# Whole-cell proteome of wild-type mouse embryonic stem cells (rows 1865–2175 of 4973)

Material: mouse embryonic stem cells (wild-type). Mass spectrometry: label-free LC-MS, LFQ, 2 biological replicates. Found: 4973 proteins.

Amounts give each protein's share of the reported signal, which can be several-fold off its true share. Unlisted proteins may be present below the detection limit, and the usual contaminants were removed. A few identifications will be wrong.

| rank | gene name | protein | share (ppm) |
| --- | --- | --- | --- |
| 1865 | Pdcd4 | Programmed cell death protein 4 | 55 |
| 1866 | Luzp1 | Leucine zipper protein 1 | 55 |
| 1867 | Cep55 | Centrosomal protein of 55 kDa | 55 |
| 1868 | Dus3l | tRNA-dihydrouridine(47) synthase [NAD(P)(+)]-like | 55 |
| 1869 | Gfm2 | Ribosome-releasing factor 2, mitochondrial | 55 |
| 1870 | Ptgr1 | Prostaglandin reductase 1 | 55 |
| 1871 | Ppp1r10 | Serine/threonine-protein phosphatase 1 regulatory subunit 10 | 55 |
| 1872 | Csrp1 | Cysteine and glycine-rich protein 1 | 55 |
| 1873 | Trmt2a | tRNA (uracil-5-)-methyltransferase homolog A | 55 |
| 1874 | Rbbp6 | E3 ubiquitin-protein ligase RBBP6 | 55 |
| 1875 | Rtn3 | Reticulon-3 | 55 |
| 1876 | Cggbp1 | CGG triplet repeat-binding protein 1 | 55 |
| 1877 | Tbc1d13 | TBC1 domain family member 13 | 55 |
| 1878 | Pgm1 | Phosphoglucomutase-1 | 55 |
| 1879 | Efl1 | Elongation factor-like GTPase 1 | 55 |
| 1880 | Tut1 | Speckle targeted PIP5K1A-regulated poly(A) polymerase | 55 |
| 1881 | Suz12 | Polycomb protein Suz12 | 55 |
| 1882 | Exosc8 | Exosome complex component RRP43 | 54 |
| 1883 | Uck2 | Uridine-cytidine kinase 2 | 54 |
| 1884 | Ppp1r2 | Protein phosphatase inhibitor 2 | 54 |
| 1885 | Crlf3 | Cytokine receptor-like factor 3 | 54 |
| 1886 | Tmem209 | Transmembrane protein 209 | 54 |
| 1887 | Eif2b2 | Translation initiation factor eIF2B subunit beta | 54 |
| 1888 | Wnk1 | Serine/threonine-protein kinase WNK1 | 54 |
| 1889 | Nol7 | U3 small nucleolar RNA-associated protein NOL7 | 54 |
| 1890 | Naa35 | N-alpha-acetyltransferase 35, NatC auxiliary subunit | 54 |
| 1891 | Prdx3 | Thioredoxin-dependent peroxide reductase, mitochondrial | 54 |
| 1892 | Znf771 | Zinc finger protein 771 | 54 |
| 1893 | Rab8a | Ras-related protein Rab-8A | 54 |
| 1894 | Rsu1 | Ras suppressor protein 1 | 54 |
| 1895 | Scamp3 | Secretory carrier-associated membrane protein 3 | 54 |
| 1896 | Yap1 | Transcriptional coactivator YAP1 | 54 |
| 1897 | Cdk7 | Cyclin-dependent kinase 7 | 54 |
| 1898 | Gstm2 | Glutathione S-transferase Mu 2 | 54 |
| 1899 | Pfdn4 | Prefoldin subunit 4 | 54 |
| 1900 | Slc29a1 | Equilibrative nucleoside transporter 1 | 54 |
| 1901 | Nup98 | Nuclear pore complex protein Nup98-Nup96 | 54 |
| 1902 | Gfus | GDP-L-fucose synthase | 53 |
| 1903 | Tma16 | Translation machinery-associated protein 16 | 53 |
| 1904 | Cdca2 | Cell division cycle-associated protein 2 | 53 |
| 1905 | Lsg1 | Large subunit GTPase 1 homolog | 53 |
| 1906 | Nfatc2ip | NFATC2-interacting protein | 53 |
| 1907 | Rbm12 | RNA-binding protein 12 | 53 |
| 1908 | Tbcd | Tubulin-specific chaperone D | 53 |
| 1909 | Bckdhb | 2-oxoisovalerate dehydrogenase subunit beta, mitochondrial | 53 |
| 1910 | Cdk2 | Cyclin-dependent kinase 2 | 53 |
| 1911 | Ap3d1 | AP-3 complex subunit delta-1 | 53 |
| 1912 | Aarsd1 | Alanyl-tRNA editing protein Aarsd1 | 53 |
| 1913 | Ect2 | Protein ECT2 | 53 |
| 1914 | Atl2 | Atlastin-2 | 53 |
| 1915 | Gmppb | Mannose-1-phosphate guanylyltransferase catalytic subunit beta | 52 |
| 1916 | Dcaf1 | DDB1- and CUL4-associated factor 1 | 52 |
| 1917 | Pc | Pyruvate carboxylase, mitochondrial | 52 |
| 1918 | Pcid2 | PCI domain-containing protein 2 | 52 |
| 1919 | Brd3 | Bromodomain-containing protein 3 | 52 |
| 1920 | Yy1 | Transcriptional repressor protein YY1 | 52 |
| 1921 | Aurkb | Aurora kinase B | 52 |
| 1922 | Rnf114 | E3 ubiquitin-protein ligase RNF114 | 52 |
| 1923 | Ehmt1 | Histone-lysine N-methyltransferase EHMT1 | 52 |
| 1924 | Pepd | Xaa-Pro dipeptidase | 52 |
| 1925 | Kri1 | Protein KRI1 homolog | 52 |
| 1926 | Bid | BH3-interacting domain death agonist | 52 |
| 1927 | Gtf2f2 | General transcription factor IIF subunit 2 | 52 |
| 1928 | Clpb | Mitochondrial disaggregase | 52 |
| 1929 | Tiprl | TIP41-like protein | 52 |
| 1930 | Hnrnph3 | Heterogeneous nuclear ribonucleoprotein H3 | 52 |
| 1931 | Ap1m1 | AP-1 complex subunit mu-1 | 52 |
| 1932 | Igf2bp2 | Insulin-like growth factor 2 mRNA-binding protein 2 | 52 |
| 1933 | Znf598 | E3 ubiquitin-protein ligase ZNF598 | 52 |
| 1934 | Ugdh | UDP-glucose 6-dehydrogenase | 52 |
| 1935 | Arpc5l | Actin-related protein 2/3 complex subunit 5-like protein | 52 |
| 1936 | Hnrnph2 | Heterogeneous nuclear ribonucleoprotein H2 | 52 |
| 1937 | Asf1a | Histone chaperone ASF1A | 52 |
| 1938 | Naxe | NAD(P)H-hydrate epimerase | 52 |
| 1939 | Riok2 | Serine/threonine-protein kinase RIO2 | 51 |
| 1940 | Cnn2 | Calponin-2 | 51 |
| 1941 | Gemin6 | Gem-associated protein 6 | 51 |
| 1942 | Tial1 | Nucleolysin TIAR | 51 |
| 1943 | Ddx51 | ATP-dependent RNA helicase DDX51 | 51 |
| 1944 | Lypla2 | Acyl-protein thioesterase 2 | 51 |
| 1945 | Phf3 | PHD finger protein 3 | 51 |
| 1946 | Nelfa | Negative elongation factor A | 51 |
| 1947 | Pgrmc1 | Membrane-associated progesterone receptor component 1 | 51 |
| 1948 | Aars2 | Alanine--tRNA ligase, mitochondrial | 51 |
| 1949 | Srfbp1 | Serum response factor-binding protein 1 | 51 |
| 1950 | Asph | Aspartyl/asparaginyl beta-hydroxylase | 51 |
| 1951 | Dohh | Deoxyhypusine hydroxylase | 51 |
| 1952 | Cbr3 | Carbonyl reductase [NADPH] 3 | 51 |
| 1953 | Mga | MAX gene-associated protein | 51 |
| 1954 | Pgam5 | Serine/threonine-protein phosphatase PGAM5, mitochondrial | 51 |
| 1955 | Tbl2 | Transducin beta-like protein 2 | 51 |
| 1956 | Ubl5 | Ubiquitin-like protein 5 | 51 |
| 1957 | Psmd9 | 26S proteasome non-ATPase regulatory subunit 9 | 51 |
| 1958 | Nmral1 | NmrA-like family domain-containing protein 1 | 51 |
| 1959 | Cox7c | Cytochrome c oxidase subunit 7C, mitochondrial | 51 |
| 1960 | Vps36 | Vacuolar protein-sorting-associated protein 36 | 51 |
| 1961 | Btaf1 | B-TFIID TATA-box binding protein associated factor 1 | 51 |
| 1962 | Tmed10 | Transmembrane emp24 domain-containing protein 10 | 51 |
| 1963 | Yme1l1 | ATP-dependent zinc metalloprotease YME1L1 | 51 |
| 1964 | Gtf2b | Transcription initiation factor IIB | 50 |
| 1965 | Kat6b | Histone acetyltransferase KAT6B | 50 |
| 1966 | Kif13b | Kinesin family member 13B | 50 |
| 1967 | Plekhf2 | Pleckstrin homology domain-containing family F member 2 | 50 |
| 1968 | Lsm7 | U6 snRNA-associated Sm-like protein LSm7 | 50 |
| 1969 | Ubr2 | E3 ubiquitin-protein ligase UBR2 | 50 |
| 1970 | Supv3l1 | ATP-dependent RNA helicase SUPV3L1, mitochondrial | 50 |
| 1971 | Ptpn2 | Tyrosine-protein phosphatase non-receptor type 2 | 50 |
| 1972 | Arih1 | E3 ubiquitin-protein ligase ARIH1 | 50 |
| 1973 | Hpf1 | Histone PARylation factor 1 | 50 |
| 1974 | Chchd10 | Coiled-coil-helix-coiled-coil-helix domain containing 10 | 50 |
| 1975 | Dnaja3 | DnaJ homolog subfamily A member 3, mitochondrial | 50 |
| 1976 | Golga4 | Golgin subfamily A member 4 | 50 |
| 1977 | Ppig | Peptidyl-prolyl cis-trans isomerase G | 50 |
| 1978 | Uri1 | Unconventional prefoldin RPB5 interactor | 50 |
| 1979 | Znf593 | Zinc finger protein 593 | 49 |
| 1980 | Nif3l1 | NIF3-like protein 1 | 49 |
| 1981 | Seh1l | Nucleoporin SEH1 | 49 |
| 1982 | Taf15 | TAF15 RNA polymerase II, TATA box binding protein (TBP)-associated factor | 49 |
| 1983 | Chd1 | Chromodomain-helicase-DNA-binding protein 1 | 49 |
| 1984 | Gls | Glutaminase kidney isoform, mitochondrial | 49 |
| 1985 | Ltn1 | E3 ubiquitin-protein ligase listerin | 49 |
| 1986 | Zbtb8os | Protein archease | 49 |
| 1987 | Armc6 | Armadillo repeat-containing protein 6 | 49 |
| 1988 | Leo1 | RNA polymerase-associated protein LEO1 | 49 |
| 1989 | Bola1 | BolA-like protein 1 | 49 |
| 1990 | Znf281 | Zinc finger protein 281 | 49 |
| 1991 | Adpgk | ADP-dependent glucokinase | 49 |
| 1992 | Strbp | Spermatid perinuclear RNA-binding protein | 49 |
| 1993 | Ube2s | Ubiquitin-conjugating enzyme E2 S | 49 |
| 1994 | Mphosph8 | M-phase phosphoprotein 8 | 49 |
| 1995 | Prkci | Protein kinase C iota type | 48 |
| 1996 | Kpna4 | Importin subunit alpha-3 | 48 |
| 1997 | Espl1 | Separin | 48 |
| 1998 | Ndufa8 | NADH dehydrogenase [ubiquinone] 1 alpha subcomplex subunit 8 | 48 |
| 1999 | Arhgef2 | Rho guanine nucleotide exchange factor 2 | 48 |
| 2000 | Ptpn6 | Tyrosine-protein phosphatase non-receptor type 6 | 48 |
| 2001 | Pycr1 | Pyrroline-5-carboxylate reductase 1, mitochondrial | 48 |
| 2002 | Parn | Poly(A)-specific ribonuclease PARN | 48 |
| 2003 | Top3b | DNA topoisomerase 3-beta-1 | 48 |
| 2004 | Arf6 | ADP-ribosylation factor 6 | 48 |
| 2005 | Orc4 | Origin recognition complex subunit 4 | 48 |
| 2006 | Edc3 | Enhancer of mRNA-decapping protein 3 | 48 |
| 2007 | Eif4a2 | Eukaryotic initiation factor 4A-II | 48 |
| 2008 | Fundc2 | FUN14 domain-containing protein 2 | 48 |
| 2009 | Clptm1 | Putative lipid scramblase CLPTM1 | 48 |
| 2010 | Ndc80 | Kinetochore protein NDC80 homolog | 48 |
| 2011 | Pak4 | Serine/threonine-protein kinase PAK 4 | 48 |
| 2012 | Clasp1 | CLIP-associating protein 1 | 48 |
| 2013 | Sec16a | Protein transport protein Sec16A | 48 |
| 2014 | Cwc27 | Spliceosome-associated protein CWC27 homolog | 47 |
| 2015 | Ttf2 | Transcription termination factor 2 | 47 |
| 2016 | Ankle2 | Ankyrin repeat and LEM domain-containing protein 2 | 47 |
| 2017 | Mrpl46 | Large ribosomal subunit protein mL46 | 47 |
| 2018 | Parg | Poly(ADP-ribose) glycohydrolase | 47 |
| 2019 | Ube2o | (E3-independent) E2 ubiquitin-conjugating enzyme UBE2O | 47 |
| 2020 | Mrps9 | Small ribosomal subunit protein uS9m | 47 |
| 2021 | Ajuba | LIM domain-containing protein ajuba | 47 |
| 2022 | Txnl4a | Thioredoxin-like protein 4A | 47 |
| 2023 | Exosc3 | Exosome complex component RRP40 | 47 |
| 2024 | Cdc42bpb | Serine/threonine-protein kinase MRCK beta | 47 |
| 2025 | Trmt1l | tRNA (guanine(27)-N(2))-dimethyltransferase | 47 |
| 2026 | Rab1b | Ras-related protein Rab-1B | 47 |
| 2027 | Ndufa2 | NADH dehydrogenase [ubiquinone] 1 alpha subcomplex subunit 2 | 47 |
| 2028 | Letm1 | Mitochondrial proton/calcium exchanger protein | 47 |
| 2029 | Pdxdc1 | Pyridoxal-dependent decarboxylase domain-containing protein 1 | 47 |
| 2030 | Yes1 | Tyrosine-protein kinase Yes | 47 |
| 2031 | Ythdf1 | YTH domain-containing family protein 1 | 47 |
| 2032 | Gna11 | Guanine nucleotide-binding protein subunit alpha-11 | 46 |
| 2033 | Copz1 | Coatomer subunit zeta-1 | 46 |
| 2034 | Cbr4 | 3-oxoacyl-[acyl-carrier-protein] reductase | 46 |
| 2035 | Ube2r2 | Ubiquitin-conjugating enzyme E2 R2 | 46 |
| 2036 | Acat1 | Acetyl-CoA acetyltransferase, mitochondrial | 46 |
| 2037 | Nop53 | Ribosome biogenesis protein NOP53 | 46 |
| 2038 | Xrcc1 | DNA repair protein XRCC1 | 46 |
| 2039 | Dusp9 | Dual specificity protein phosphatase | 46 |
| 2040 | Acsl4 | Long-chain-fatty-acid--CoA ligase 4 | 46 |
| 2041 | Swap70 | Switch-associated protein 70 | 46 |
| 2042 | Washc2 | WASH complex subunit 2 | 46 |
| 2043 | Carnmt1 | Carnosine N-methyltransferase | 46 |
| 2044 | Adi1 | Acireductone dioxygenase | 46 |
| 2045 | Cdc16 | Cell division cycle protein 16 homolog | 46 |
| 2046 | Fkbp10 | Peptidyl-prolyl cis-trans isomerase FKBP10 | 46 |
| 2047 | Gcc2 | GRIP and coiled-coil domain-containing protein 2 | 46 |
| 2048 | Gdf3 | Growth/differentiation factor 3 | 46 |
| 2049 | Arpc5 | Actin-related protein 2/3 complex subunit 5 | 46 |
| 2050 | Ndc1 | Nucleoporin NDC1 | 45 |
| 2051 | Ttk | Dual specificity protein kinase TTK | 45 |
| 2052 | Enox1 | Ecto-NOX disulfide-thiol exchanger 1 | 45 |
| 2053 | Triml2 | Tripartite motif family-like 2 | 45 |
| 2054 | Aco1 | Cytoplasmic aconitate hydratase | 45 |
| 2055 | Cdk5rap3 | CDK5 regulatory subunit-associated protein 3 | 45 |
| 2056 | Pin4 | Peptidyl-prolyl cis-trans isomerase NIMA-interacting 4 | 45 |
| 2057 | Creb1 | Cyclic AMP-responsive element-binding protein 1 | 45 |
| 2058 | Ahdc1 | Transcription factor Gibbin | 45 |
| 2059 | Nop9 | Nucleolar protein 9 | 45 |
| 2060 | Sec23a | Protein transport protein Sec23A | 45 |
| 2061 | Plcb3 | 1-phosphatidylinositol 4,5-bisphosphate phosphodiesterase beta-3 | 45 |
| 2062 | Bcar1 | Breast cancer anti-estrogen resistance protein 1 | 45 |
| 2063 | Golga3 | Golgin subfamily A member 3 | 45 |
| 2064 | Mrps31 | Small ribosomal subunit protein mS31 | 45 |
| 2065 | Atad1 | Outer mitochondrial transmembrane helix translocase | 45 |
| 2066 | Csnk2a2 | Casein kinase II subunit alpha' | 45 |
| 2067 | Qtrt1 | Queuine tRNA-ribosyltransferase catalytic subunit 1 | 45 |
| 2068 | Eefsec | Selenocysteine-specific elongation factor | 45 |
| 2069 | Ccdc47 | PAT complex subunit CCDC47 | 45 |
| 2070 | Prc1 | Protein regulator of cytokinesis 1 | 45 |
| 2071 | Hdac6 | Protein deacetylase HDAC6 | 45 |
| 2072 | Drg2 | Developmentally-regulated GTP-binding protein 2 | 45 |
| 2073 | Ddx52 | Probable ATP-dependent RNA helicase DDX52 | 45 |
| 2074 | Usp47 | Ubiquitin carboxyl-terminal hydrolase 47 | 45 |
| 2075 | Tet2 | Methylcytosine dioxygenase TET2 | 45 |
| 2076 | Zyx | Zyxin | 45 |
| 2077 | Txndc9 | Thioredoxin domain-containing protein 9 | 45 |
| 2078 | Cpox | Oxygen-dependent coproporphyrinogen-III oxidase, mitochondrial | 44 |
| 2079 | Anxa4 | Annexin A4 | 44 |
| 2080 | Arpc1b | Actin-related protein 2/3 complex subunit 1B | 44 |
| 2081 | Znf462 | Zinc finger protein 462 | 44 |
| 2082 | Zc3h4 | Zinc finger CCCH domain-containing protein 4 | 44 |
| 2083 | Pecr | Peroxisomal trans-2-enoyl-CoA reductase | 44 |
| 2084 | Gins4 | DNA replication complex GINS protein SLD5 | 44 |
| 2085 | FAM120A | Constitutive coactivator of PPAR-gamma-like protein 1 | 44 |
| 2086 | Chaf1b | Chromatin assembly factor 1 subunit B | 44 |
| 2087 | Ndufs3 | NADH dehydrogenase [ubiquinone] iron-sulfur protein 3, mitochondrial | 44 |
| 2088 | Anapc1 | Anaphase-promoting complex subunit 1 | 44 |
| 2089 | N4bp1 | NEDD4-binding protein 1 | 44 |
| 2090 | Rcor2 | REST corepressor 2 | 44 |
| 2091 | Sbno1 | Protein strawberry notch homolog 1 | 44 |
| 2092 | Yars2 | Tyrosine--tRNA ligase, mitochondrial | 44 |
| 2093 | Cdk4 | Cyclin-dependent kinase 4 | 44 |
| 2094 | Hexim1 | Protein HEXIM1 | 44 |
| 2095 | Ampd2 | AMP deaminase 2 | 44 |
| 2096 | Dhrs4 | Dehydrogenase/reductase SDR family member 4 | 44 |
| 2097 | Pom121 | Nuclear envelope pore membrane protein POM 121 | 44 |
| 2098 | Polr1d | DNA-directed RNA polymerases I and III subunit RPAC2 | 44 |
| 2099 | Psap | Prosaposin | 44 |
| 2100 | Tfip11 | Tuftelin-interacting protein 11 | 43 |
| 2101 | Fmr1 | Fragile X messenger ribonucleoprotein 1 | 43 |
| 2102 | Pik3r4 | Phosphoinositide 3-kinase regulatory subunit 4 | 43 |
| 2103 | Ergic1 | Endoplasmic reticulum-Golgi intermediate compartment protein 1 | 43 |
| 2104 | Plcg2 | 1-phosphatidylinositol 4,5-bisphosphate phosphodiesterase gamma-2 | 43 |
| 2105 | Racgap1 | Rac GTPase-activating protein 1 | 43 |
| 2106 | Dnaaf5 | Dynein axonemal assembly factor 5 | 43 |
| 2107 | Tpm2 | Tropomyosin beta chain | 43 |
| 2108 | Slx9 | Ribosome biogenesis protein SLX9 homolog | 43 |
| 2109 | Dnm2 | Dynamin-2 | 43 |
| 2110 | Cox5a | Cytochrome c oxidase subunit 5A, mitochondrial | 43 |
| 2111 | Ap3m1 | AP-3 complex subunit mu-1 | 43 |
| 2112 | Oga | Protein O-GlcNAcase | 43 |
| 2113 | Ppp6c | Serine/threonine-protein phosphatase 6 catalytic subunit | 43 |
| 2114 | Bcas3 | BCAS3 microtubule associated cell migration factor | 43 |
| 2115 | Dicer1 | Endoribonuclease Dicer | 43 |
| 2116 | Skic3 | Superkiller complex protein 3 | 43 |
| 2117 | Utrn | Utrophin | 43 |
| 2118 | Pgrmc2 | Membrane-associated progesterone receptor component 2 | 43 |
| 2119 | Kdm3b | Lysine-specific demethylase 3B | 42 |
| 2120 | Pawr | PRKC apoptosis WT1 regulator protein | 42 |
| 2121 | Col18a1 | Collagen alpha-1(XVIII) chain | 42 |
| 2122 | Scp2 | Sterol carrier protein 2 | 42 |
| 2123 | Dppa2 | Developmental pluripotency-associated protein 2 | 42 |
| 2124 | Txndc12 | Thioredoxin domain-containing protein 12 | 42 |
| 2125 | Hip1 | Huntingtin-interacting protein 1 | 42 |
| 2126 | Zmym2 | Zinc finger MYM-type protein 2 | 42 |
| 2127 | Uba5 | Ubiquitin-like modifier-activating enzyme 5 | 42 |
| 2128 | Ccna2 | Cyclin-A2 | 42 |
| 2129 | Thoc5 | THO complex subunit 5 homolog | 42 |
| 2130 | Mtx2 | Metaxin-2 | 42 |
| 2131 | Tmem214 | Transmembrane protein 214 | 42 |
| 2132 | Tacc3 | Transforming acidic coiled-coil-containing protein 3 | 42 |
| 2133 | Polr2g | DNA-directed RNA polymerase II subunit RPB7 | 42 |
| 2134 | Thoc6 | THO complex subunit 6 homolog | 42 |
| 2135 | Eny2 | Transcription and mRNA export factor ENY2 | 41 |
| 2136 | Zfp106 | Zinc finger protein 106 | 41 |
| 2137 | Tbl1xr1 | F-box-like/WD repeat-containing protein TBL1XR1 | 41 |
| 2138 | Tnks1bp1 | 182 kDa tankyrase-1-binding protein | 41 |
| 2139 | Rexo4 | RNA exonuclease 4 | 41 |
| 2140 | Aip | AH receptor-interacting protein | 41 |
| 2141 | Ddx49 | Probable ATP-dependent RNA helicase DDX49 | 41 |
| 2142 | Mcts1 | Malignant T-cell-amplified sequence 1 | 41 |
| 2143 | Ddx50 | ATP-dependent RNA helicase DDX50 | 41 |
| 2144 | Prkaca | cAMP-dependent protein kinase catalytic subunit alpha | 41 |
| 2145 | Zmym4 | Zinc finger MYM-type protein 4 | 41 |
| 2146 | Chek2 | Serine/threonine-protein kinase Chk2 | 41 |
| 2147 | Mia3 | Transport and Golgi organization protein 1 homolog | 41 |
| 2148 | Aldh6a1 | Methylmalonate-semialdehyde/malonate-semialdehyde dehydrogenase [acylating], mitochondrial | 41 |
| 2149 | Mrpl1 | Large ribosomal subunit protein uL1m | 41 |
| 2150 | Ahcyl1 | S-adenosylhomocysteine hydrolase-like protein 1 | 41 |
| 2151 | Gbf1 | Golgi-specific brefeldin A-resistance guanine nucleotide exchange factor 1 | 41 |
| 2152 | Fam50a | Protein FAM50A | 41 |
| 2153 | Mapk3 | Mitogen-activated protein kinase 3 | 41 |
| 2154 | Otud6b | Deubiquitinase OTUD6B | 41 |
| 2155 | Aldh16a1 | Aldehyde dehydrogenase family 16 member A1 | 40 |
| 2156 | Psmg2 | Proteasome assembly chaperone 2 | 40 |
| 2157 | Nucks1 | Nuclear ubiquitous casein and cyclin-dependent kinase substrate 1 | 40 |
| 2158 | Ccdc9 | Coiled-coil domain-containing protein 9 | 40 |
| 2159 | Utp3 | Something about silencing protein 10 | 40 |
| 2160 | Ndufa5 | NADH dehydrogenase [ubiquinone] 1 alpha subcomplex subunit 5 | 40 |
| 2161 | Imp4 | U3 small nucleolar ribonucleoprotein protein IMP4 | 40 |
| 2162 | Mtf2 | Metal-response element-binding transcription factor 2 | 40 |
| 2163 | Ly75 | Lymphocyte antigen 75 | 40 |
| 2164 | Bud23 | 18S rRNA (guanine-N(7))-methyltransferase | 40 |
| 2165 | Ykt6 | Synaptobrevin homolog YKT6 | 40 |
| 2166 | Slc7a6os | Probable RNA polymerase II nuclear localization protein SLC7A6OS | 40 |
| 2167 | Chlsn | Cholesin | 40 |
| 2168 | Nxt1/Nxt2 | NTF2-related export protein 1 | 40 |
| 2169 | Capn1 | Calpain-1 catalytic subunit | 40 |
| 2170 | Mrps7 | Small ribosomal subunit protein uS7m | 40 |
| 2171 | Sun1 | SUN domain-containing protein 1 | 40 |
| 2172 | Llgl1 | Lethal(2) giant larvae protein homolog 1 | 40 |
| 2173 | Mrpl41 | Large ribosomal subunit protein mL41 | 40 |
| 2174 | Mrps5 | Small ribosomal subunit protein uS5m | 40 |
| 2175 | Esyt1 | Extended synaptotagmin-1 | 40 |